== TG 14:0_38:2 ==

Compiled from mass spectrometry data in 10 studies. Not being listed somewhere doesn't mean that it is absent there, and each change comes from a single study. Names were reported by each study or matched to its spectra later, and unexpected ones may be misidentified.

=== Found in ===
- blood plasma (Homo sapiens) — 3 studies
- blood serum (Homo sapiens) — 1 study
- umbilical cord blood plasma (Homo sapiens) — 1 study
- MCF-7 cells (Homo sapiens) — 1 study
- T-47D cells (Homo sapiens) — 1 study
- A549 cells (Homo sapiens) — 1 study
- bone marrow-derived macrophages (Mus musculus) — 1 study
- liver (Mus musculus) — 1 study
- white adipose tissue (Myotis lucifugus) — 1 study

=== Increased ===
- TLR2 ligand (48 h) vs no ligand, both preloaded with acetylated LDL — bone marrow-derived macrophages from male C57BL/6J mice — 1.9x (n=4)
- TLR3 ligand (48 h) vs no ligand, both preloaded with acetylated LDL — bone marrow-derived macrophages from male C57BL/6J mice — 4x (n=4)
- TLR4 ligand (48 h) vs no ligand, both preloaded with acetylated LDL — bone marrow-derived macrophages from male C57BL/6J mice — 2.9x (n=4)
- TLR7 ligand (48 h) vs no ligand, both preloaded with acetylated LDL — bone marrow-derived macrophages from male C57BL/6J mice — 3.7x (n=4)
- TLR9 ligand (48 h) vs no ligand, both preloaded with acetylated LDL — bone marrow-derived macrophages from male C57BL/6J mice — 2.2x (n=4)
- TLR3 ligand (24 h) vs untreated — bone marrow-derived macrophages differentiated in culture from C57BL/6J mice — 2.7x (n=4)
- TLR4 ligand (24 h) vs untreated — bone marrow-derived macrophages differentiated in culture from C57BL/6J mice — 2x (n=4)
- TLR2 ligand (48 h) vs untreated — bone marrow-derived macrophages differentiated in culture from C57BL/6J mice — 4.4x (n=4)
- TLR3 ligand (48 h) vs untreated — bone marrow-derived macrophages differentiated in culture from C57BL/6J mice — 19x (n=4); this study has 3 more such comparisons
- TLR2 ligand (48 h) vs untreated — bone marrow-derived macrophages from C57BL/6J mice — 4.8x (n=4)
- TLR3 ligand (48 h) vs untreated — bone marrow-derived macrophages from C57BL/6J mice — 40x (n=4)
- TLR4 ligand (48 h) vs untreated — bone marrow-derived macrophages from C57BL/6J mice — 22x (n=4)
- TLR7 ligand (48 h) vs untreated — bone marrow-derived macrophages from C57BL/6J mice — 19x (n=4); this study has 2 more such comparisons
- interferon-beta vs untreated — bone marrow-derived macrophages from C57BL/6J mice, wild-type — 1.7x (n=4)
- interferon-gamma vs untreated — bone marrow-derived macrophages from C57BL/6J mice, wild-type — 3.4x (n=4)
- TLR3 ligand vs untreated — bone marrow-derived macrophages from C57BL/6J mice, wild-type — 13x (n=4)
- TLR4 ligand vs untreated — bone marrow-derived macrophages from C57BL/6J mice, wild-type — 7.7x (n=4); this study has 4 more such comparisons
- chronic 10% CCl4 vs olive oil control — liver of adult male mice — 1.8x (n=6)
- giredestrant plus palbociclib (7 days) vs DMSO — human MCF-7 breast cancer cells — 1.9x (n=4)

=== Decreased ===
- giredestrant (1 nM, 7 days) vs DMSO — human T-47D breast cancer cells — 2.5x (n=4)
- palbociclib (200 nM, 7 days) vs DMSO — human T-47D breast cancer cells — 1.6x (n=4)
- giredestrant plus palbociclib (7 days) vs DMSO — human T-47D breast cancer cells — 5.2x (n=4)